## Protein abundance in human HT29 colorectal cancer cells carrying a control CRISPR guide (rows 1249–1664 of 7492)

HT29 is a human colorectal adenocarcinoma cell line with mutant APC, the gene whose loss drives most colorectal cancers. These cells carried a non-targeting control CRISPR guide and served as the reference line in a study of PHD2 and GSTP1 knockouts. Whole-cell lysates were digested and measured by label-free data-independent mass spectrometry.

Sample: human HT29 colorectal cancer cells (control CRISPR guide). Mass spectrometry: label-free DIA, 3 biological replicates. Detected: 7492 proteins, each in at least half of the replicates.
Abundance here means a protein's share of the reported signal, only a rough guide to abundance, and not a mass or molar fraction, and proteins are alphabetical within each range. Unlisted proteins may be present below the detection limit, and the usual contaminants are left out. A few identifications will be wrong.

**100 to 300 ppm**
ABCC1 – Multidrug resistance-associated protein 1
BCAS2 – Pre-mRNA-splicing factor SPF27
BOP1 – Ribosome biogenesis protein BOP1
EPHA2 – Ephrin type-A receptor 2
FDXR – NADPH:adrenodoxin oxidoreductase, mitochondrial
MRPS28 – Small ribosomal subunit protein bS1m
NHP2 – H/ACA ribonucleoprotein complex subunit 2
NPW – Neuropeptide W
PLRG1 – Pleiotropic regulator 1
WDHD1 – WD repeat and HMG-box DNA-binding protein 1
ZCCHC9 – Zinc finger CCHC domain-containing protein 9
ZMPSTE24 – CAAX prenyl protease 1 homolog

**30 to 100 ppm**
AAMDC – Mth938 domain-containing protein
ABCF1 – ATP-binding cassette sub-family F member 1
ABCF2 – ATP-binding cassette sub-family F member 2
ABHD14B – Putative protein-lysine deacylase ABHD14B
ACADVL – Very long-chain specific acyl-CoA dehydrogenase, mitochondrial
ACIN1 – Apoptotic chromatin condensation inducer in the nucleus
AFG3L2 – Mitochondrial inner membrane m-AAA protease component AFG3L2
AHCYL1 – S-adenosylhomocysteine hydrolase-like protein 1
AK1 – Adenylate kinase isoenzyme 1
AKR1A1 – Aldo-keto reductase family 1 member A1
ALDH9A1 – 4-trimethylaminobutyraldehyde dehydrogenase
ALKBH1 – Nucleic acid dioxygenase ALKBH1
ANAPC2 – Anaphase-promoting complex subunit 2
ANKRD28 – Serine/threonine-protein phosphatase 6 regulatory ankyrin repeat subunit A
ANXA7 – Annexin A7
AP2A1 – AP-2 complex subunit alpha-1
AP3B1 – AP-3 complex subunit beta-1
ARID2 – AT-rich interactive domain-containing protein 2
ARL3 – ADP-ribosylation factor-like protein 3
ARPC2 – Actin-related protein 2/3 complex subunit 2
ARPC5 – Actin-related protein 2/3 complex subunit 5
ARPC5L – Actin-related protein 2/3 complex subunit 5-like protein
ASPH – Aspartyl/asparaginyl beta-hydroxylase
ATG3 – Ubiquitin-like-conjugating enzyme ATG3
ATG9A – Autophagy-related protein 9A
ATP5MK – ATP synthase F(0) complex subunit k, mitochondrial
ATP6V1B2 – V-type proton ATPase subunit B, brain isoform
ATP6V1E1 – V-type proton ATPase subunit E 1
ATXN2L – Ataxin-2-like protein
BAG6 – Large proline-rich protein BAG6
BCAM – Basal cell adhesion molecule
BLVRB – Flavin reductase (NADPH)
BUB1B – Mitotic checkpoint serine/threonine-protein kinase BUB1 beta
CCDC47 – PAT complex subunit CCDC47
CCDC86 – Coiled-coil domain-containing protein 86
CD47 – Leukocyte surface antigen CD47
CDC23 – Cell division cycle protein 23 homolog
CDC42BPB – Serine/threonine-protein kinase MRCK beta
CDC5L – Cell division cycle 5-like protein
CELF1 – CUGBP Elav-like family member 1
CEP170 – Centrosomal protein of 170 kDa
CERS2 – Ceramide synthase 2
CHCHD3 – MICOS complex subunit MIC19
CHMP1A – Charged multivesicular body protein 1a
CHMP4B – Charged multivesicular body protein 4b
CIAO3 – Cytosolic iron-sulfur assembly component 3
CIRBP – Cold-inducible RNA-binding protein
CISD2 – CDGSH iron-sulfur domain-containing protein 2
CKAP5 – Cytoskeleton-associated protein 5
CKMT1A – Creatine kinase U-type, mitochondrial
CLUH – Clustered mitochondria protein homolog
CMTM6 – CKLF-like MARVEL transmembrane domain-containing protein 6
COMT – Catechol O-methyltransferase
COPB2 – Coatomer subunit beta'
COPS2 – COP9 signalosome complex subunit 2
COPS6 – COP9 signalosome complex subunit 6
COPS8 – COP9 signalosome complex subunit 8
CORO1A – Coronin-1A
CORO1B – Coronin-1B
COX6C – Cytochrome c oxidase subunit 6C
CPSF6 – Cleavage and polyadenylation specificity factor subunit 6
CRIP1 – Cysteine-rich protein 1
CRYBG3 – Very large A-kinase anchor protein
CSTF2 – Cleavage stimulation factor subunit 2
CSTF2T – Cleavage stimulation factor subunit 2 tau variant
CTBP2 – C-terminal-binding protein 2
CTPS1 – CTP synthase 1
CTTN – Src substrate cortactin
CUL1 – Cullin-1
CYRIB – CYFIP-related Rac1 interactor B
DAD1 – Dolichyl-diphosphooligosaccharide--protein glycosyltransferase subunit DAD1
DAG1 – Dystroglycan 1
DCAF1 – DDB1- and CUL4-associated factor 1
DCAF13 – DDB1- and CUL4-associated factor 13
DCTN2 – Dynactin subunit 2
DDX10 – Probable ATP-dependent RNA helicase DDX10
DDX19A – ATP-dependent RNA helicase DDX19A
DDX20 – Probable ATP-dependent RNA helicase DDX20
DDX54 – ATP-dependent RNA helicase DDX54
DHFR – Dihydrofolate reductase
DHX30 – ATP-dependent RNA helicase DHX30
DHX37 – Probable ATP-dependent RNA helicase DHX37
DIS3 – Exosome complex exonuclease RRP44
DLST – Dihydrolipoyllysine-residue succinyltransferase component of 2-oxoglutarate dehydrogenase complex, mitochondrial
DNAJA3 – DnaJ homolog subfamily A member 3, mitochondrial
DNAJB4 – DnaJ homolog subfamily B member 4
DNAJB6 – DnaJ homolog subfamily B member 6
DNM1L – Dynamin-1-like protein
DNM2 – Dynamin-2
DPYSL3 – Dihydropyrimidinase-related protein 3
DUSP23 – Dual specificity protein phosphatase 23
DYNLL2 – Dynein light chain 2, cytoplasmic
DYNLRB1 – Dynein light chain roadblock-type 1
EBP – 3-beta-hydroxysteroid-Delta(8),Delta(7)-isomerase
ECE1 – Endothelin-converting enzyme 1
EDC4 – Enhancer of mRNA-decapping protein 4
EED – Polycomb protein EED
EEF1E1 – Eukaryotic translation elongation factor 1 epsilon-1
EIF1 – Eukaryotic translation initiation factor 1
EIF1AY/EIF1AX – Eukaryotic translation initiation factor 1A, Y-chromosomal
EIF2AK4 – eIF-2-alpha kinase GCN2
EMD – Emerin
EML2 – Echinoderm microtubule-associated protein-like 2
EPB41L2 – Band 4.1-like protein 2
EPPK1 – Epiplakin
ERLIN1 – Erlin-1
ERO1A – ERO1-like protein alpha
ESYT1 – Extended synaptotagmin-1
F11R – Junctional adhesion molecule A
FAF2 – FAS-associated factor 2
FAM162A – Protein FAM162A
FARSA – Phenylalanine--tRNA ligase alpha subunit
FASTKD2 – FAST kinase domain-containing protein 2, mitochondrial
FAT1 – Protocadherin Fat 1
FBXO28 – F-box only protein 28
FEM1B – Protein fem-1 homolog B
FKBP3 – Peptidyl-prolyl cis-trans isomerase FKBP3
FMNL2 – Formin-like protein 2
FTSJ3 – pre-rRNA 2'-O-ribose RNA methyltransferase FTSJ3
FUBP3 – Far upstream element-binding protein 3
FXR2 – RNA-binding protein FXR2
GAR1 – H/ACA ribonucleoprotein complex subunit 1
GATD3 – Glutamine amidotransferase-like class 1 domain-containing protein 3, mitochondrial
GBE1 – 1,4-alpha-glucan-branching enzyme
GCDH – Glutaryl-CoA dehydrogenase, mitochondrial
GCLC – Glutamate--cysteine ligase catalytic subunit
GDI1 – Rab GDP dissociation inhibitor alpha
GFM1 – Elongation factor G, mitochondrial
GFPT1 – Glutamine--fructose-6-phosphate aminotransferase [isomerizing] 1
GMFB – Glia maturation factor beta
GNAI2 – Guanine nucleotide-binding protein G(i) subunit alpha-2
GNAQ – Guanine nucleotide-binding protein G(q) subunit alpha
GNPDA1 – Glucosamine-6-phosphate deaminase 1
GPAT3 – Glycerol-3-phosphate acyltransferase 3
GPD2 – Glycerol-3-phosphate dehydrogenase, mitochondrial
GRHPR – Glyoxylate reductase/hydroxypyruvate reductase
GTF2F1 – General transcription factor IIF subunit 1
GTF2I – General transcription factor II-I
GTF3C3 – General transcription factor 3C polypeptide 3
GTSF1 – Gametocyte-specific factor 1
GYG1 – Glycogenin-1
HDHD5 – Haloacid dehalogenase-like hydrolase domain-containing 5
HDLBP – Vigilin
HOOK1 – Protein Hook homolog 1
IARS2 – Isoleucine--tRNA ligase, mitochondrial
IDE – Insulin-degrading enzyme
IPO9 – Importin-9
ISG15 – Ubiquitin-like protein ISG15
ISOC1 – Isochorismatase domain-containing protein 1
ITGA6 – Integrin alpha-6
KIF14 – Kinesin-like protein KIF14
KIF1B – Kinesin-like protein KIF1B
KPNA3 – Importin subunit alpha-4
KTI12 – Protein KTI12 homolog
LARP4 – La-related protein 4
LARP4B – La-related protein 4B
LGALS3BP – Galectin-3-binding protein
LLPH – Protein LLP homolog
LMAN1 – Protein ERGIC-53
LRCH3 – DISP complex protein LRCH3
LRRC47 – Leucine-rich repeat-containing protein 47
LSM14B – Protein LSM14 homolog B
LSM8 – U6 snRNA-associated Sm-like protein LSm8
LZTFL1 – Leucine zipper transcription factor-like protein 1
MANF – Mesencephalic astrocyte-derived neurotrophic factor
MAP2K1 – Dual specificity mitogen-activated protein kinase kinase 1
MAP2K2 – Dual specificity mitogen-activated protein kinase kinase 2
MAP4K4 – Mitogen-activated protein kinase kinase kinase kinase 4
MAPK1 – Mitogen-activated protein kinase 1
MAPK14 – Mitogen-activated protein kinase 14
MAPK3 – Mitogen-activated protein kinase 3
MDC1 – Mediator of DNA damage checkpoint protein 1
ME2 – NAD-dependent malic enzyme, mitochondrial
METAP1 – Methionine aminopeptidase 1
METAP2 – Methionine aminopeptidase 2
MKRN2 – E3 ubiquitin-protein ligase makorin-2
MPP2 – MAGUK p55 subfamily member 2
MRPL24 – Large ribosomal subunit protein uL24m
MRPL37 – Large ribosomal subunit protein mL37
MRPL4 – Large ribosomal subunit protein uL4m
MRPL43 – Large ribosomal subunit protein mL43
MRPL45 – Large ribosomal subunit protein mL45
MRPL50 – Large ribosomal subunit protein mL50
MRPL55 – Large ribosomal subunit protein mL55
MRPS17 – Small ribosomal subunit protein uS17m
MRPS2 – Small ribosomal subunit protein uS2m
MRPS9 – Small ribosomal subunit protein uS9m
MRRF – Ribosome-recycling factor, mitochondrial
MTDH – Protein LYRIC
MTPN – Myotrophin
MTX2 – Metaxin-2
MYCBP – c-Myc-binding protein
MYG1 – MYG1 exonuclease
MYO5A – Unconventional myosin-Va
NACC2 – Nucleus accumbens-associated protein 2
NAT1 – Arylamine N-acetyltransferase 1
NCAPD2 – Condensin complex subunit 1
NCKAP1 – Nck-associated protein 1
NDUFA5 – NADH dehydrogenase [ubiquinone] 1 alpha subcomplex subunit 5
NDUFA6 – NADH dehydrogenase [ubiquinone] 1 alpha subcomplex subunit 6
NDUFS2 – NADH dehydrogenase [ubiquinone] iron-sulfur protein 2, mitochondrial
NDUFS3 – NADH dehydrogenase [ubiquinone] iron-sulfur protein 3, mitochondrial
NDUFS5 – NADH dehydrogenase [ubiquinone] iron-sulfur protein 5
NDUFS7 – NADH dehydrogenase [ubiquinone] iron-sulfur protein 7, mitochondrial
NELFB – Negative elongation factor B
NIBAN2 – Protein Niban 2
NIF3L1 – NIF3-like protein 1
NIFK – MKI67 FHA domain-interacting nucleolar phosphoprotein
NIP7 – 60S ribosome subunit biogenesis protein NIP7 homolog
NIPSNAP1 – Protein NipSnap homolog 1
NLE1 – Notchless protein homolog 1
NLN – Neurolysin, mitochondrial
NLRP2 – NACHT, LRR and PYD domains-containing protein 2
NOA1 – Nitric oxide-associated protein 1
NOB1 – RNA-binding protein NOB1
NOL11 – Nucleolar protein 11
NOMO1 – BOS complex subunit NOMO1
NOP16 – Nucleolar protein 16
NPLOC4 – Nuclear protein localization protein 4 homolog
NSDHL – Sterol-4-alpha-carboxylate 3-dehydrogenase, decarboxylating
NT5C2 – Cytosolic purine 5'-nucleotidase
NTMT1 – N-terminal Xaa-Pro-Lys N-methyltransferase 1
NUCB1 – Nucleobindin-1
NUMA1 – Nuclear mitotic apparatus protein 1
NUP35 – Nucleoporin NUP35
NUP93 – Nuclear pore complex protein Nup93
OCIAD1 – OCIA domain-containing protein 1
OTUB1 – Ubiquitin thioesterase OTUB1
PAIP1 – Polyadenylate-binding protein-interacting protein 1
PAIP2 – Polyadenylate-binding protein-interacting protein 2
PAK2 – Serine/threonine-protein kinase PAK 2
PAPSS1 – Bifunctional 3'-phosphoadenosine 5'-phosphosulfate synthase 1
PARN – Poly(A)-specific ribonuclease PARN
PCGF6 – Polycomb group RING finger protein 6
PCMT1 – Protein-L-isoaspartate(D-aspartate) O-methyltransferase
PCNP – PEST proteolytic signal-containing nuclear protein
PDCD10 – Programmed cell death protein 10
PDCD11 – Protein RRP5 homolog
PDHB – Pyruvate dehydrogenase E1 component subunit beta, mitochondrial
PDXK – Pyridoxal kinase
PFDN1 – Prefoldin subunit 1
PFDN5 – Prefoldin subunit 5
PFKFB2 – 6-phosphofructo-2-kinase/fructose-2,6-bisphosphatase 2
PFN2 – Profilin-2
PGP – Glycerol-3-phosphate phosphatase
PGRMC2 – Membrane-associated progesterone receptor component 2
PICALM – Phosphatidylinositol-binding clathrin assembly protein
PIK3C2A – Phosphatidylinositol 4-phosphate 3-kinase C2 domain-containing subunit alpha
PIN1 – Peptidyl-prolyl cis-trans isomerase NIMA-interacting 1
PITPNB – Phosphatidylinositol transfer protein beta isoform
PLK1 – Serine/threonine-protein kinase PLK1
PMPCA – Mitochondrial-processing peptidase subunit alpha
PNPT1 – Polyribonucleotide nucleotidyltransferase 1, mitochondrial
POLA1 – DNA polymerase alpha catalytic subunit
POLDIP2 – Polymerase delta-interacting protein 2
POLR1D – DNA-directed RNA polymerases I and III subunit RPAC2
POMP – Proteasome maturation protein
PPIE – Peptidyl-prolyl cis-trans isomerase E
PPIL3 – Peptidyl-prolyl cis-trans isomerase-like 3
PPP1CB – Serine/threonine-protein phosphatase PP1-beta catalytic subunit
PPP1R12A – Protein phosphatase 1 regulatory subunit 12A
PPP2R2A – Serine/threonine-protein phosphatase 2A 55 kDa regulatory subunit B alpha isoform
PPP6C – Serine/threonine-protein phosphatase 6 catalytic subunit
PREB – Guanine nucleotide-exchange factor SEC12
PRPF31 – U4/U6 small nuclear ribonucleoprotein Prp31
PRPF4 – U4/U6 small nuclear ribonucleoprotein Prp4
PRPS1 – Ribose-phosphate pyrophosphokinase 1
PSAP – Prosaposin
PSIP1 – PC4 and SFRS1-interacting protein
PTPA – Serine/threonine-protein phosphatase 2A activator
PTPN23 – Tyrosine-protein phosphatase non-receptor type 23
PYCR2 – Pyrroline-5-carboxylate reductase 2
PYGB – Glycogen phosphorylase, brain form
RAB1B – Ras-related protein Rab-1B
RAB21 – Ras-related protein Rab-21
RAB22A – Ras-related protein Rab-22A
RABEP1 – Rab GTPase-binding effector protein 1
RAD51AP1 – RAD51-associated protein 1
RANBP2 – E3 SUMO-protein ligase RanBP2
RAP1GDS1 – Rap1 GTPase-GDP dissociation stimulator 1
RBM8A – RNA-binding protein 8A
RDH10 – Retinol dehydrogenase 10
RECQL5 – ATP-dependent DNA helicase Q5
RFC2 – Replication factor C subunit 2
RFC5 – Replication factor C subunit 5
RGS10 – Regulator of G-protein signaling 10
RHEB – GTP-binding protein Rheb
RHOF – Rho-related GTP-binding protein RhoF
RNF20 – E3 ubiquitin-protein ligase BRE1A
RNPEP – Aminopeptidase B
RO60 – RNA-binding protein RO60
RPF2 – Ribosome production factor 2 homolog
RPGR – X-linked retinitis pigmentosa GTPase regulator
RRBP1 – Ribosome-binding protein 1
RRP15 – RRP15-like protein
RRS1 – Ribosome biogenesis regulatory protein homolog
RSU1 – Ras suppressor protein 1
S100A16 – Protein S100-A16
SAE1 – SUMO-activating enzyme subunit 1
SAMM50 – Sorting and assembly machinery component 50 homolog
SBDS – Ribosome maturation protein SBDS
SCLY – Selenocysteine lyase
SEC11A – Signal peptidase complex catalytic subunit SEC11A
SEC22B – Vesicle-trafficking protein SEC22b
SEC61B – Protein transport protein Sec61 subunit beta
SEC63 – Translocation protein SEC63 homolog
SELENOT – Thioredoxin reductase-like selenoprotein T
SERINC5 – Serine incorporator 5
SERPINB5 – Serpin B5
SF3A1 – Splicing factor 3A subunit 1
SGTA – Small glutamine-rich tetratricopeptide repeat-containing protein alpha
SIPA1L3 – Signal-induced proliferation-associated 1-like protein 3
SKP1 – S-phase kinase-associated protein 1
SLC16A3 – Monocarboxylate transporter 4
SLC25A10 – Mitochondrial dicarboxylate carrier
SLC25A11 – Mitochondrial 2-oxoglutarate/malate carrier protein
SLC25A13 – Electrogenic aspartate/glutamate antiporter SLC25A13, mitochondrial
SLC38A2 – Sodium-coupled neutral amino acid symporter 2
SMAP – Small acidic protein
SMARCA1 – SWI/SNF-related matrix-associated actin-dependent regulator of chromatin subfamily A member 1
SMARCC1 – SWI/SNF complex subunit SMARCC1
SMARCD1 – SWI/SNF-related matrix-associated actin-dependent regulator of chromatin subfamily D member 1
SMN1 – Survival motor neuron protein
SMPD4 – Sphingomyelin phosphodiesterase 4
SMS – Spermine synthase
SNRNP40 – U5 small nuclear ribonucleoprotein 40 kDa protein
SNRPC – U1 small nuclear ribonucleoprotein C
SNX2 – Sorting nexin-2
SPCS3 – Signal peptidase complex subunit 3
SPTBN1 – Spectrin beta chain, non-erythrocytic 1
SPTLC2 – Serine palmitoyltransferase 2
SRI – Sorcin
SRP54 – Signal recognition particle subunit SRP54
SRP68 – Signal recognition particle subunit SRP68
SRPRB – Signal recognition particle receptor subunit beta
SRSF5 – Serine/arginine-rich splicing factor 5
STK24 – Serine/threonine-protein kinase 24
SUCLG1 – Succinate--CoA ligase [ADP/GDP-forming] subunit alpha, mitochondrial
SUGP2 – SURP and G-patch domain-containing protein 2
SUGT1 – Protein SGT1 homolog
SWAP70 – Switch-associated protein 70
TAPBP – Tapasin
TBL3 – Transducin beta-like protein 3
TCEA1 – Transcription elongation factor A protein 1
TCOF1 – Treacle protein
TECR – Very-long-chain enoyl-CoA reductase
TFAM – Transcription factor A, mitochondrial
TGIF1 – Homeobox protein TGIF1
THBS1 – Thrombospondin-1
THRAP3 – Thyroid hormone receptor-associated protein 3
TIMM13 – Mitochondrial import inner membrane translocase subunit Tim13
TIMM50 – Mitochondrial import inner membrane translocase subunit TIM50
TKFC – Triokinase/FMN cyclase
TLN1 – Talin-1
TM9SF2 – Transmembrane 9 superfamily member 2
TMED7 – Transmembrane emp24 domain-containing protein 7
TMSB10 – Thymosin beta-10
TMX1 – Thioredoxin-related transmembrane protein 1
TOM1L1 – TOM1-like protein 1
TOMM22 – Mitochondrial import receptor subunit TOM22 homolog
TOP2A – DNA topoisomerase 2-alpha
TOR1AIP1 – Torsin-1A-interacting protein 1
TPM2 – Tropomyosin beta chain
TPR – Nucleoprotein TPR
TRIM72 – Tripartite motif-containing protein 72
TRIP12 – E3 ubiquitin-protein ligase TRIP12
TRMT10C – tRNA methyltransferase 10 homolog C
TRMT13 – tRNA:m(4)X modification enzyme TRM13 homolog
TSNAX – Translin-associated protein X
TST – Thiosulfate sulfurtransferase
TTF2 – Transcription termination factor 2
TWF2 – Twinfilin-2
TYMS – Thymidylate synthase
UAP1 – UDP-N-acetylhexosamine pyrophosphorylase
UBA2 – SUMO-activating enzyme subunit 2
UBE2T – Ubiquitin-conjugating enzyme E2 T
UBXN6 – UBX domain-containing protein 6
UCHL5 – Ubiquitin carboxyl-terminal hydrolase isozyme L5
UCK2 – Uridine-cytidine kinase 2
UFM1 – Ubiquitin-fold modifier 1
UFSP2 – Ufm1-specific protease 2
UGGT1 – UDP-glucose:glycoprotein glucosyltransferase 1
UGGT2 – UDP-glucose:glycoprotein glucosyltransferase 2
UGP2 – UTP--glucose-1-phosphate uridylyltransferase
UMPS – Uridine 5'-monophosphate synthase
UQCRB – Cytochrome b-c1 complex subunit 7
USE1 – Vesicle transport protein USE1
USO1 – General vesicular transport factor p115
USP10 – Ubiquitin carboxyl-terminal hydrolase 10
USP15 – Ubiquitin carboxyl-terminal hydrolase 15
USP7 – Ubiquitin carboxyl-terminal hydrolase 7
UTRN – Utrophin
VASP – Vasodilator-stimulated phosphoprotein
VPS29 – Vacuolar protein sorting-associated protein 29
VPS35 – Vacuolar protein sorting-associated protein 35
VPS53 – Vacuolar protein sorting-associated protein 53 homolog
WDR36 – WD repeat-containing protein 36
XPO4 – Exportin-4
YKT6 – Synaptobrevin homolog YKT6
YTHDF2 – YTH domain-containing family protein 2
YTHDF3 – YTH domain-containing family protein 3
ZC2HC1A – Zinc finger C2HC domain-containing protein 1A
ZC3H7B – Zinc finger CCCH domain-containing protein 7B
ZNF207 – BUB3-interacting and GLEBS motif-containing protein ZNF207